== Aedes aegypti RpS11 (40S ribosomal protein S11) [Q9GSB1] ==

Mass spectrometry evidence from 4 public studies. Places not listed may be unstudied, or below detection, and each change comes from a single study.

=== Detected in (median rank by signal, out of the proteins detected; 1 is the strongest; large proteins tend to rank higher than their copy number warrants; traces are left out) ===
- Aag-2 cells | no. 36 of 1400 (1 study)
- Aag-2 cells (Aedes aegypti with Chikungunya virus) | no. 43 of 1300 (1 study)
- midgut | no. 84 of 2900 (1 study)
- larva | no. 310 of 860 (1 study)
- testis (Aedes aegypti with Wolbachia pipientis) | no. 520 of 2400 (1 study)
- embryo (Aedes aegypti with Wolbachia pipientis) | no. 440 of 1000 (1 study)